## A8KA33, cDNA FLJ76690, highly similar to Homo sapiens neuronal protein isoform a mRNA, Homo sapiens

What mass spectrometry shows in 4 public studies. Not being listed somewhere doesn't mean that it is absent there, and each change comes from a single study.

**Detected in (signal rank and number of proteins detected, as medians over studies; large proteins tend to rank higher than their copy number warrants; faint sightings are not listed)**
AML cells	rank 2800 of 5700 (1 study)
T2 cells	rank 2700 of 4700 (1 study)
TIG-3 cells	rank 3800 of 6700 (1 study)

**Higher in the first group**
human gingival fibroblasts cultured in vitro | HSV-1 infection 48 h vs 0 h | 1.6× (n=3)
human gingival fibroblasts cultured in vitro | HSV-1 infection 72 h vs 0 h | 1.5× (n=3)